# UL37 (UL37 immediate early glycoprotein) in Human cytomegalovirus

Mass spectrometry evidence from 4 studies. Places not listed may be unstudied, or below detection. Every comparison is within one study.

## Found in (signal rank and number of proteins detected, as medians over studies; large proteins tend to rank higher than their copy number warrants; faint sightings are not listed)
• fibroblasts (Homo sapiens with human cytomegalovirus); no. 1400 of 6600 (1 study)
• HFFF2 cells (Homo sapiens with Human betaherpesvirus 5); no. 1600 of 6800 (1 study)
• fibroblasts (Homo sapiens with Human betaherpesvirus 5); no. 1700 of 6900 (1 study)
• HFFF-TERT fibroblasts (Homo sapiens with Human betaherpesvirus 5); no. 1800 of 7800 (1 study)
• HFFF-TERT fibroblasts (Homo sapiens with human cytomegalovirus); no. 3500 of 7300 (1 study)